== UDP-4-amino-4-deoxy-L-arabinose--oxoglutarate aminotransferase (arnB) in Proteus mirabilis ==

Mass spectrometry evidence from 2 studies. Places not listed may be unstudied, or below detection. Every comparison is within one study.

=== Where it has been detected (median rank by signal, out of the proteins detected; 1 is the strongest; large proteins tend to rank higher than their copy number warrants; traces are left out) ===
  cultured cells	rank 240 of 1700 (1 study)
  biofilm (Proteus mirabilis with Escherichia coli)	rank 690 of 5300 (1 study)
  biofilm (Proteus mirabilis with Escherichia coli with Enterococcus faecalis)	rank 740 of 5700 (1 study)
  biofilm (Proteus mirabilis with Enterococcus faecalis)	rank 710 of 5000 (1 study)